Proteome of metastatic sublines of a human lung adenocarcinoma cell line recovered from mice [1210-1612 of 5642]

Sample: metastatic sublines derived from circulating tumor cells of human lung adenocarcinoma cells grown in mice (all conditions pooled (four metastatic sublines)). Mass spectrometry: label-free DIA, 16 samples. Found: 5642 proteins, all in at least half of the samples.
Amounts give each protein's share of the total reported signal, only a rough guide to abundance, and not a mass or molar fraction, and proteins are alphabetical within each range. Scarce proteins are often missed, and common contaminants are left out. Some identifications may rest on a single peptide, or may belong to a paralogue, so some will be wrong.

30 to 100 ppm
gene,accession,protein
ABCC2,Q92887,ATP-binding cassette sub-family C member 2
ABT1,Q9ULW3,Activator of basal transcription 1
ACLY,P53396,ATP-citrate synthase
ACOT8,O14734,Acyl-coenzyme A thioesterase 8
ACSL1,P33121,Long-chain-fatty-acid--CoA ligase 1
ACTG1,P63261,"Actin, cytoplasmic 2"
ACTN1,P12814,Alpha-actinin-1
ACTR2,P61160,Actin-related protein 2
ADA,P00813,Adenosine deaminase
ADGB,Q8N7X0,Androglobin
ADPRS,Q9NX46,ADP-ribosylhydrolase ARH3
AFAP1L2,Q8N4X5,Actin filament-associated protein 1-like 2
AGFG1,P52594,Arf-GAP domain and FG repeat-containing protein 1
AGK,Q53H12,"Acylglycerol kinase, mitochondrial"
AK3,Q9UIJ7,"GTP:AMP phosphotransferase AK3, mitochondrial"
AK4,P27144,"Adenylate kinase 4, mitochondrial"
AKAP13,Q12802,A-kinase anchor protein 13
AKAP8,O43823,A-kinase anchor protein 8
ALDH3B1,P43353,Aldehyde dehydrogenase family 3 member B1
ANAPC7,Q9UJX3,Anaphase-promoting complex subunit 7
AP1G1,O43747,AP-1 complex subunit gamma-1
AP2S1,P53680,AP-2 complex subunit sigma
AP3B1,O00203,AP-3 complex subunit beta-1
ARL6IP1,Q15041,ADP-ribosylation factor-like protein 6-interacting protein 1
ASS1,P00966,Argininosuccinate synthase
ATAD2,Q6PL18,ATPase family AAA domain-containing protein 2
ATP5MF,P56134,"ATP synthase F(0) complex subunit f, mitochondrial"
B2M,P61769,Beta-2-microglobulin
BAG3,O95817,BAG family molecular chaperone regulator 3
BANF1,O75531,Barrier-to-autointegration factor
BLM,P54132,RecQ-like DNA helicase BLM
BLVRA,P53004,Biliverdin reductase A
BOD1L1,Q8NFC6,Biorientation of chromosomes in cell division protein 1-like 1
BPTF,Q12830,Nucleosome-remodeling factor subunit BPTF
BSG,P35613,Basigin
BTF3,P20290,Transcription factor BTF3
BYSL,Q13895,Bystin
BZW2,Q9Y6E2,eIF5-mimic protein 1
C15orf39,Q6ZRI6,Uncharacterized protein C15orf39
C8orf33,Q9H7E9,UPF0488 protein C8orf33
C8orf82,Q6P1X6,UPF0598 protein C8orf82
C9orf78,Q9NZ63,Splicing factor C9orf78
CAPN2,P17655,Calpain-2 catalytic subunit
CARHSP1,Q9Y2V2,Calcium-regulated heat-stable protein 1
CAS2_BOVIN,CAS2_BOVIN,Contaminant #4
CCDC6,Q16204,Coiled-coil domain-containing protein 6
CCT3,P49368,T-complex protein 1 subunit gamma
CD151,P48509,CD151 antigen
CD2AP,Q9Y5K6,CD2-associated protein
CD44,P16070,CD44 antigen
CDC40,O60508,Pre-mRNA-processing factor 17
CDK9,P50750,Cyclin-dependent kinase 9
CDKN2AIP,Q9NXV6,CDKN2A-interacting protein
CEMIP2,Q9UHN6,Cell surface hyaluronidase CEMIP2
CGN,Q9P2M7,Cingulin
CHCHD6,Q9BRQ6,MICOS complex subunit MIC25
CHMP2A,O43633,Charged multivesicular body protein 2a
CHRAC1,Q9NRG0,Chromatin accessibility complex protein 1
CIAO1,O76071,Probable cytosolic iron-sulfur protein assembly protein CIAO1
CLNS1A,P54105,Methylosome subunit pICln
CNDP2,Q96KP4,Cytosolic non-specific dipeptidase
CNOT3,O75175,CCR4-NOT transcription complex subunit 3
CNPY3,Q9BT09,Protein canopy homolog 3
COA4,Q9NYJ1,"Cytochrome c oxidase assembly factor 4 homolog, mitochondrial"
COPS4,Q9BT78,COP9 signalosome complex subunit 4
COPS5,Q92905,COP9 signalosome complex subunit 5
COPS6,Q7L5N1,COP9 signalosome complex subunit 6
CPD,O75976,Carboxypeptidase D
CPS1,P31327,"Carbamoyl-phosphate synthase [ammonia], mitochondrial"
CRYBG1,Q9Y4K1,Beta/gamma crystallin domain-containing protein 1
CUL1,Q13616,Cullin-1
CYB5R3,P00387,NADH-cytochrome b5 reductase 3
DAD1,P61803,Dolichyl-diphosphooligosaccharide--protein glycosyltransferase subunit DAD1
DBT,P11182,"Lipoamide acyltransferase component of branched-chain alpha-keto acid dehydrogenase complex, mitochondrial"
DCBLD2,Q96PD2,"Discoidin, CUB and LCCL domain-containing protein 2"
DCTN3,O75935,Dynactin subunit 3
DCTPP1,Q9H773,dCTP pyrophosphatase 1
DDX1,Q92499,ATP-dependent RNA helicase DDX1
DDX28,Q9NUL7,Probable ATP-dependent RNA helicase DDX28
DDX42,Q86XP3,ATP-dependent RNA helicase DDX42
DDX51,Q8N8A6,ATP-dependent RNA helicase DDX51
DERPC,P0CG12,Decreased expression in renal and prostate cancer protein
DHCR7,Q9UBM7,7-dehydrocholesterol reductase
DHODH,Q02127,"Dihydroorotate dehydrogenase (quinone), mitochondrial"
DHRS1,Q96LJ7,Dehydrogenase/reductase SDR family member 1
DHX29,Q7Z478,ATP-dependent RNA helicase DHX29
DHX33,Q9H6R0,ATP-dependent RNA helicase DHX33
DHX36,Q9H2U1,ATP-dependent DNA/RNA helicase DHX36
DIABLO,Q9NR28,Diablo IAP-binding mitochondrial protein
DIDO1,Q9BTC0,Death-inducer obliterator 1
DKC1,O60832,H/ACA ribonucleoprotein complex subunit DKC1
DNAJB11,Q9UBS4,DnaJ homolog subfamily B member 11
DNAJC13,O75165,DnaJ homolog subfamily C member 13
DNASE2,O00115,Deoxyribonuclease-2-alpha
DNPEP,Q9ULA0,Aspartyl aminopeptidase
DNPH1,O43598,5-hydroxymethyl-dUMP N-hydrolase
DNTTIP1,Q9H147,Deoxynucleotidyltransferase terminal-interacting protein 1
DPP7,Q9UHL4,Dipeptidyl peptidase 2
DPYSL3,Q14195,Dihydropyrimidinase-related protein 3
DRAP1,Q14919,Dr1-associated corepressor
DYNC1LI1,Q9Y6G9,Cytoplasmic dynein 1 light intermediate chain 1
DYNC1LI2,O43237,Cytoplasmic dynein 1 light intermediate chain 2
EGFR,P00533,Epidermal growth factor receptor
EHMT2,Q96KQ7,Histone-lysine N-methyltransferase EHMT2
EIF3A,Q14152,Eukaryotic translation initiation factor 3 subunit A
EMC7,Q9NPA0,Endoplasmic reticulum membrane protein complex subunit 7
ENY2,Q9NPA8,Transcription and mRNA export factor ENY2
ERBIN,Q96RT1,Erbin
ERGIC1,Q969X5,Endoplasmic reticulum-Golgi intermediate compartment protein 1
ERLIN1,O75477,Erlin-1
ETF1,P62495,Eukaryotic peptide chain release factor subunit 1
EXOC7,Q9UPT5,Exocyst complex component 7
EXOSC7,Q15024,Exosome complex component RRP42
FAHD2A,Q96GK7,"Oxaloacetate tautomerase FAHD2A, mitochondrial"
FAM162A,Q96A26,Protein FAM162A
FAM50A,Q14320,Protein FAM50A
FAM98A,Q8NCA5,Protein FAM98A
FLOT2,Q14254,Flotillin-2
FOXK1,P85037,Forkhead box protein K1
FRG1,Q14331,Protein FRG1
FTO,Q9C0B1,Alpha-ketoglutarate-dependent dioxygenase FTO
FXR2,P51116,RNA-binding protein FXR2
GARS1,P41250,Glycine--tRNA ligase
GBE1,Q04446,"1,4-alpha-glucan-branching enzyme"
GBF1,Q92538,Golgi-specific brefeldin A-resistance guanine nucleotide exchange factor 1
GCSH,P23434,"Glycine cleavage system H protein, mitochondrial"
GFAP,P14136,Glial fibrillary acidic protein
GLRX5,Q86SX6,"Glutaredoxin-related protein 5, mitochondrial"
GLUD1,P00367,"Glutamate dehydrogenase 1, mitochondrial"
GMPPB,Q9Y5P6,Mannose-1-phosphate guanylyltransferase catalytic subunit beta
GNAI3,P08754,Guanine nucleotide-binding protein G(i) subunit alpha-3
GNPNAT1,Q96EK6,Glucosamine 6-phosphate N-acetyltransferase
GPD1L,Q8N335,Glycerol-3-phosphate dehydrogenase 1-like protein
GPHN,Q9NQX3,Gephyrin
GTF2E1,P29083,General transcription factor IIE subunit 1
GTF3C5,Q9Y5Q8,General transcription factor 3C polypeptide 5
GUCY2D,Q02846,Retinal guanylyl cyclase 1
H1-10,Q92522,Histone H1.10
H1-3,P16402,Histone H1.3
HACD3,Q9P035,Very-long-chain (3R)-3-hydroxyacyl-CoA dehydratase 3
HAGH,Q16775,"Hydroxyacylglutathione hydrolase, mitochondrial"
HCCS,P53701,Holocytochrome c-type synthase
HDAC1,Q13547,Histone deacetylase 1
HEXIM1,O94992,Protein HEXIM1
HIBCH,Q6NVY1,"3-hydroxyisobutyryl-CoA hydrolase, mitochondrial"
HMGCS1,Q01581,"Hydroxymethylglutaryl-CoA synthase, cytoplasmic"
HNRNPDL,O14979,Heterogeneous nuclear ribonucleoprotein D-like
HPDL,Q96IR7,4-hydroxyphenylpyruvate dioxygenase-like protein
HSD17B12,Q53GQ0,Very-long-chain 3-oxoacyl-CoA reductase
HSD17B8,Q92506,(3R)-3-hydroxyacyl-CoA dehydrogenase
HSPG2,P98160,Basement membrane-specific heparan sulfate proteoglycan core protein
HTATSF1,O43719,17S U2 SnRNP complex component HTATSF1
IDH2,P48735,"Isocitrate dehydrogenase [NADP], mitochondrial"
IGF1R,P08069,Insulin-like growth factor 1 receptor
IGFBP4,P22692,Insulin-like growth factor-binding protein 4
IL18,Q14116,Interleukin-18
ILKAP,Q9H0C8,Integrin-linked kinase-associated serine/threonine phosphatase 2C
IMP3,Q9NV31,U3 small nucleolar ribonucleoprotein protein IMP3
INCENP,Q9NQS7,Inner centromere protein
INTS1,Q8N201,Integrator complex subunit 1
IPO9,Q96P70,Importin-9
IRF2BP1,Q8IU81,Interferon regulatory factor 2-binding protein 1
IRGQ,Q8WZA9,Immunity-related GTPase family Q protein
ISOC1,Q96CN7,Isochorismatase domain-containing protein 1
ISY1,Q9ULR0,Pre-mRNA-splicing factor ISY1 homolog
ITGA5,P08648,Integrin alpha-5
ITPRID2,P28290,Protein ITPRID2
JPT2,Q9H910,Jupiter microtubule associated homolog 2
KGD4,P82909,Alpha-ketoglutarate dehydrogenase component 4
KIF11,P52732,Kinesin-like protein KIF11
KLC2,Q9H0B6,Kinesin light chain 2
KMT2A,Q03164,Histone-lysine N-methyltransferase 2A
KNOP1,Q1ED39,Lysine-rich nucleolar protein 1
KPNA4,O00629,Importin subunit alpha-3
KRI1,Q8N9T8,Protein KRI1 homolog
KYNU,Q16719,Kynureninase
LACTB,P83111,"Serine beta-lactamase-like protein LACTB, mitochondrial"
LAMP1,P11279,Lysosome-associated membrane glycoprotein 1
LAMTOR2,Q9Y2Q5,Ragulator complex protein LAMTOR2
LAMTOR4,Q0VGL1,Ragulator complex protein LAMTOR4
LANCL1,O43813,Glutathione S-transferase LANCL1
LARP1,Q6PKG0,La-related protein 1
LDHC,P07864,L-lactate dehydrogenase C chain
LIG1,P18858,DNA ligase 1
LIN7C,Q9NUP9,Protein lin-7 homolog C
LLGL1,Q15334,Lethal(2) giant larvae protein homolog 1
LPP,Q93052,Lipoma-preferred partner
LSG1,Q9H089,Large subunit GTPase 1 homolog
LYRM4,Q9HD34,LYR motif-containing protein 4
M6PR,P20645,Cation-dependent mannose-6-phosphate receptor
MACROD1,Q9BQ69,ADP-ribose glycohydrolase MACROD1
MAL2,Q969L2,Protein MAL2
MAN2B1,O00754,Lysosomal alpha-mannosidase
MARCKSL1,P49006,MARCKS-related protein
MCAT,Q8IVS2,"Malonyl-CoA-acyl carrier protein transacylase, mitochondrial"
MCCC1,Q96RQ3,"Methylcrotonoyl-CoA carboxylase subunit alpha, mitochondrial"
MDN1,Q9NU22,Midasin
MED17,Q9NVC6,Mediator of RNA polymerase II transcription subunit 17
METTL1,Q9UBP6,tRNA (guanine-N(7)-)-methyltransferase
METTL3,Q86U44,N(6)-adenosine-methyltransferase catalytic subunit METTL3
MGA,Q8IWI9,MAX gene-associated protein
MIPEP,Q99797,Mitochondrial intermediate peptidase
MMAB,Q96EY8,Corrinoid adenosyltransferase MMAB
MORF4L2,Q15014,Mortality factor 4-like protein 2
MRM3,Q9HC36,"rRNA methyltransferase 3, mitochondrial"
MRPL10,Q7Z7H8,Large ribosomal subunit protein uL10m
MRPL22,Q9NWU5,Large ribosomal subunit protein uL22m
MRPL28,Q13084,Large ribosomal subunit protein bL28m
MRPL47,Q9HD33,Large ribosomal subunit protein uL29m
MRPL50,Q8N5N7,Large ribosomal subunit protein mL50
MRPS11,P82912,Small ribosomal subunit protein uS11m
MRPS12,O15235,Small ribosomal subunit protein uS12m
MRPS15,P82914,Small ribosomal subunit protein uS15m
MRPS17,Q9Y2R5,Small ribosomal subunit protein uS17m
MRPS18B,Q9Y676,Small ribosomal subunit protein mS40
MRPS30,Q9NP92,Large ribosomal subunit protein mL65
MRPS33,Q9Y291,Small ribosomal subunit protein mS33
MRPS5,P82675,Small ribosomal subunit protein uS5m
MRPS6,P82932,Small ribosomal subunit protein bS6m
MSH2,P43246,DNA mismatch repair protein Msh2
MT-ATP8,P03928,ATP synthase F(0) complex subunit 8
MTA3,Q9BTC8,Metastasis-associated protein MTA3
MTHFS,P49914,5-formyltetrahydrofolate cyclo-ligase
MUC5AC,P98088,Mucin-5AC
MYCBP,Q99417,c-Myc-binding protein
NAA15,Q9BXJ9,"N-alpha-acetyltransferase 15, NatA auxiliary subunit"
NAE1,Q13564,NEDD8-activating enzyme E1 regulatory subunit
NCAPD2,Q15021,Condensin complex subunit 1
NCBP1,Q09161,Nuclear cap-binding protein subunit 1
NCKAP1,Q9Y2A7,Nck-associated protein 1
NCOA2,Q15596,Nuclear receptor coactivator 2
NDUFA6,P56556,NADH dehydrogenase [ubiquinone] 1 alpha subcomplex subunit 6
NDUFA7,O95182,NADH dehydrogenase [ubiquinone] 1 alpha subcomplex subunit 7
NDUFB11,Q9NX14,"NADH dehydrogenase [ubiquinone] 1 beta subcomplex subunit 11, mitochondrial"
NDUFB7,P17568,NADH dehydrogenase [ubiquinone] 1 beta subcomplex subunit 7
NDUFS1,P28331,"NADH-ubiquinone oxidoreductase 75 kDa subunit, mitochondrial"
NDUFS5,O43920,NADH dehydrogenase [ubiquinone] iron-sulfur protein 5
NEK9,Q8TD19,Serine/threonine-protein kinase Nek9
NIP7,Q9Y221,60S ribosome subunit biogenesis protein NIP7 homolog
NLE1,Q9NVX2,Notchless protein homolog 1
NME3,Q13232,Nucleoside diphosphate kinase 3
NOB1,Q9ULX3,RNA-binding protein NOB1
NOC4L,Q9BVI4,Nucleolar complex protein 4 homolog
NOP53,Q9NZM5,Ribosome biogenesis protein NOP53
NPC2,P61916,NPC intracellular cholesterol transporter 2
NSDHL,Q15738,"Sterol-4-alpha-carboxylate 3-dehydrogenase, decarboxylating"
NTPCR,Q9BSD7,Cancer-related nucleoside-triphosphatase
NUDCD2,Q8WVJ2,NudC domain-containing protein 2
NUP107,P57740,Nuclear pore complex protein Nup107
NUP160,Q12769,Nuclear pore complex protein Nup160
NUP188,Q5SRE5,Nucleoporin NUP188
NUP35,Q8NFH5,Nucleoporin NUP35
NUP37,Q8NFH4,Nucleoporin Nup37
NUP43,Q8NFH3,Nucleoporin Nup43
NUP62,P37198,Nuclear pore glycoprotein p62
NXF1,Q9UBU9,Nuclear RNA export factor 1
OSBP,P22059,Oxysterol-binding protein 1
OSGEP,Q9NPF4,tRNA N6-adenosine threonylcarbamoyltransferase
PABPC1,P11940,Polyadenylate-binding protein 1
PBDC1,Q9BVG4,Protein PBDC1
PBK,Q96KB5,Lymphokine-activated killer T-cell-originated protein kinase
PCBD1,P61457,Pterin-4-alpha-carbinolamine dehydratase
PCCB,P05166,"Propionyl-CoA carboxylase beta chain, mitochondrial"
PDS5B,Q9NTI5,Sister chromatid cohesion protein PDS5 homolog B
PEF1,Q9UBV8,Peflin
PFN2,P35080,Profilin-2
PHIP,Q8WWQ0,PH-interacting protein
PLGRKT,Q9HBL7,Plasminogen receptor (KT)
PLPBP,O94903,Pyridoxal phosphate homeostasis protein
PLS1,Q14651,Plastin-1
PMM2,O15305,Phosphomannomutase 2
POLA1,P09884,DNA polymerase alpha catalytic subunit
POLR2C,P19387,DNA-directed RNA polymerase II subunit RPB3
POLR2I,P36954,DNA-directed RNA polymerase II subunit RPB9
POLR2K,P53803,"DNA-directed RNA polymerases I, II, and III subunit RPABC4"
POLR2L,P62875,"DNA-directed RNA polymerases I, II, and III subunit RPABC5"
POLR3A,O14802,DNA-directed RNA polymerase III subunit RPC1
POTEF,A5A3E0,POTE ankyrin domain family member F
PPIL4,Q8WUA2,Peptidyl-prolyl cis-trans isomerase-like 4
PPOX,P50336,Protoporphyrinogen oxidase
PPP1R13L,Q8WUF5,RelA-associated inhibitor
PPP1R14B,Q96C90,Protein phosphatase 1 regulatory subunit 14B
PPP2R2A,P63151,Serine/threonine-protein phosphatase 2A 55 kDa regulatory subunit B alpha isoform
PPP5C,P53041,Serine/threonine-protein phosphatase 5
PREP,P48147,Prolyl endopeptidase
PRKAA1,Q13131,5'-AMP-activated protein kinase catalytic subunit alpha-1
PRP4K,Q13523,Serine/threonine-protein kinase PRP4 homolog
PRPF38A,Q8NAV1,Pre-mRNA-splicing factor 38A
PSMB7,Q99436,Proteasome subunit beta type-7
PSMB9,P28065,Proteasome subunit beta type-9
PSMD3,O43242,26S proteasome non-ATPase regulatory subunit 3
PSMD8,P48556,26S proteasome non-ATPase regulatory subunit 8
PSPC1,Q8WXF1,Paraspeckle component 1
PTPN12,Q05209,Tyrosine-protein phosphatase non-receptor type 12
PTRH2,Q9Y3E5,"Peptidyl-tRNA hydrolase 2, mitochondrial"
RAB13,P51153,Ras-related protein Rab-13
RAB8A,P61006,Ras-related protein Rab-8A
RAC2,P15153,Ras-related C3 botulinum toxin substrate 2
RAVER1,Q8IY67,Ribonucleoprotein PTB-binding 1
RBM19,Q9Y4C8,Probable RNA-binding protein 19
RBM42,Q9BTD8,RNA-binding protein 42
RBM8A,Q9Y5S9,RNA-binding protein 8A
RBX1,P62877,E3 ubiquitin-protein ligase RBX1
RCL1,Q9Y2P8,RNA 3'-terminal phosphate cyclase-like protein
RDH14,Q9HBH5,Retinol dehydrogenase 14
REEP5,Q00765,Receptor expression-enhancing protein 5
RELA,Q04206,Transcription factor p65
REXO4,Q9GZR2,RNA exonuclease 4
RHOT2,Q8IXI1,Mitochondrial Rho GTPase 2
RIOX1,Q9H6W3,Ribosomal oxygenase 1
RNASEH2A,O75792,Ribonuclease H2 subunit A
ROCK2,O75116,Rho-associated protein kinase 2
RPA3,P35244,Replication protein A 14 kDa subunit
RPL37A,P61513,Large ribosomal subunit protein eL43
RPS6KA3,P51812,Ribosomal protein S6 kinase alpha-3
RSRC2,Q7L4I2,Arginine/serine-rich coiled-coil protein 2
S100A16,Q96FQ6,Protein S100-A16
SCAF11,Q99590,Protein SCAF11
SEC23B,Q15437,Protein transport protein Sec23B
SEC24B,O95487,Protein transport protein Sec24B
SEC62,Q99442,Translocation protein SEC62
SELENOH,Q8IZQ5,Selenoprotein H
SENP3,Q9H4L4,Sentrin-specific protease 3
SF3B4,Q15427,Splicing factor 3B subunit 4
SFSWAP,Q12872,"Splicing factor, suppressor of white-apricot homolog"
SIPA1L3,O60292,Signal-induced proliferation-associated 1-like protein 3
SLC25A1,P53007,"Tricarboxylate transport protein, mitochondrial"
SLC25A10,Q9UBX3,Mitochondrial dicarboxylate carrier
SLC25A22,Q9H936,Mitochondrial glutamate carrier 1
SLC35B2,Q8TB61,Adenosine 3'-phospho 5'-phosphosulfate transporter 1
SLK,Q9H2G2,STE20-like serine/threonine-protein kinase
SMAP,O00193,Small acidic protein
SMARCA4,P51532,SWI/SNF-related matrix-associated actin-dependent regulator of chromatin subfamily A member 4
SMNDC1,O75940,Survival of motor neuron-related-splicing factor 30
SNCG,O76070,Gamma-synuclein
SNX2,O60749,Sorting nexin-2
SORD,Q00796,Sorbitol dehydrogenase
SPTLC2,O15270,Serine palmitoyltransferase 2
SRFBP1,Q8NEF9,Serum response factor-binding protein 1
SRPK1,Q96SB4,SRSF protein kinase 1
SRPRB,Q9Y5M8,Signal recognition particle receptor subunit beta
SRSF4,Q08170,Serine/arginine-rich splicing factor 4
SSR3,Q9UNL2,Translocon-associated protein subunit gamma
STK3,Q13188,Serine/threonine-protein kinase 3
STT3B,Q8TCJ2,Dolichyl-diphosphooligosaccharide--protein glycosyltransferase subunit STT3B
STX17,P56962,Syntaxin-17
STXBP3,O00186,Syntaxin-binding protein 3
SUPT4H1,P63272,Transcription elongation factor SPT4
SYMPK,Q92797,Symplekin
SYNJ2BP,P57105,Synaptojanin-2-binding protein
SYTL1,Q8IYJ3,Synaptotagmin-like protein 1
TGFBI,Q15582,Transforming growth factor-beta-induced protein ig-h3
THAP11,Q96EK4,THAP domain-containing protein 11
THOC3,Q96J01,THO complex subunit 3
THOC7,Q6I9Y2,THO complex subunit 7
THOP1,P52888,Thimet oligopeptidase
THUMPD3,Q9BV44,tRNA (guanine(6)-N(2))-methyltransferase THUMP3
TIMM50,Q3ZCQ8,Mitochondrial import inner membrane translocase subunit TIM50
TKT,P29401,Transketolase
TMCO1,Q9UM00,Calcium load-activated calcium channel
TMEM11,P17152,"Transmembrane protein 11, mitochondrial"
TMEM43,Q9BTV4,Transmembrane protein 43
TMF1,P82094,TATA element modulatory factor
TNC,P24821,Tenascin
TOX4,O94842,TOX high mobility group box family member 4
TPP1,O14773,Tripeptidyl-peptidase 1
TPT1,P13693,Translationally-controlled tumor protein
TRIM16,O95361,Tripartite motif-containing protein 16
TRMT61A,Q96FX7,tRNA (adenine(58)-N(1))-methyltransferase catalytic subunit TRMT61A
TRNT1,Q96Q11,"CCA tRNA nucleotidyltransferase 1, mitochondrial"
TRUB1,Q8WWH5,Pseudouridylate synthase TRUB1
TSNAX,Q99598,Translin-associated protein X
TTC1,Q99614,Tetratricopeptide repeat protein 1
TTLL12,Q14166,Tubulin--tyrosine ligase-like protein 12
TXNDC5,Q8NBS9,Thioredoxin domain-containing protein 5
UACA,Q9BZF9,Uveal autoantigen with coiled-coil domains and ankyrin repeats
UBE2N,P61088,Ubiquitin-conjugating enzyme E2 N
UBE2S,Q16763,Ubiquitin-conjugating enzyme E2 S
UBL4A,P11441,Ubiquitin-like protein 4A
UBL5,Q9BZL1,Ubiquitin-like protein 5
UBLCP1,Q8WVY7,Ubiquitin-like domain-containing CTD phosphatase 1
UBR7,Q8N806,Putative E3 ubiquitin-protein ligase UBR7
UBXN1,Q04323,UBX domain-containing protein 1
UBXN4,Q92575,UBX domain-containing protein 4
UCHL3,P15374,Ubiquitin carboxyl-terminal hydrolase isozyme L3
UPP1,Q16831,Uridine phosphorylase 1
UQCRQ,O14949,Cytochrome b-c1 complex subunit 8
UTP25,Q68CQ4,U3 small nucleolar RNA-associated protein 25 homolog
UTP6,Q9NYH9,U3 small nucleolar RNA-associated protein 6 homolog
UTRN,P46939,Utrophin
VAMP8,Q9BV40,Vesicle-associated membrane protein 8
VAPB,O95292,Vesicle-associated membrane protein-associated protein B/C
WDR3,Q9UNX4,WD repeat-containing protein 3
XPO7,Q9UIA9,Exportin-7
YME1L1,Q96TA2,ATP-dependent zinc metalloprotease YME1L1
ZC3H11A,O75152,Zinc finger CCCH domain-containing protein 11A
ZC3H4,Q9UPT8,Zinc finger CCCH domain-containing protein 4
ZFPL1,O95159,Zinc finger protein-like 1
ZMPSTE24,O75844,CAAX prenyl protease 1 homolog
ZNF318,Q5VUA4,Zinc finger protein 318
ZNF706,Q9Y5V0,Zinc finger protein 706
ZPR1,O75312,Zinc finger protein ZPR1
ZYX,Q15942,Zyxin